## rpsM (Small ribosomal subunit protein uS13) in Pseudomonas putida

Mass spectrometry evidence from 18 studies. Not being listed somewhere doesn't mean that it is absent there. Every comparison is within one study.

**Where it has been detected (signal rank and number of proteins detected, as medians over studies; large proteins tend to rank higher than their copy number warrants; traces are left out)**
- cultured cells [#110 of 2000 (17 studies, middle half 71 to 150)]

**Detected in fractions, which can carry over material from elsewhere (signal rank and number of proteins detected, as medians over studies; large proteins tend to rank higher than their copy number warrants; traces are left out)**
- cultured cells, membranes [#180 of 2400 (1 study)]

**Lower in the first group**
- CRISPRi of PP_0813, PP_0814, PP_1769 vs control strain, in Pseudomonas putida KT2440 isoprenol-producing CRISPRi strains: 1.6x (n=3)
- CRISPRi PP_0368+PP_0751+PP_0812+PP_0815 vs control strain, in Pseudomonas putida KT2440 CRISPRi strains engineered for isoprenol production: 1.5x (n=3)
- CRISPRi PP_0368+PP_0812+PP_0813+PP_0815 vs control strain, in Pseudomonas putida KT2440 CRISPRi strains engineered for isoprenol production: 1.7x (n=3)
- CRISPRi PP_0368+PP_0812+PP_0815+PP_2136 vs control strain, in Pseudomonas putida KT2440 CRISPRi strains engineered for isoprenol production: 1.5x (n=3)
- CRISPRi PP_0812+PP_0813+PP_4189 vs control strain, in Pseudomonas putida KT2440 CRISPRi strains engineered for isoprenol production: 1.6x (n=3); this study has 3 more such comparisons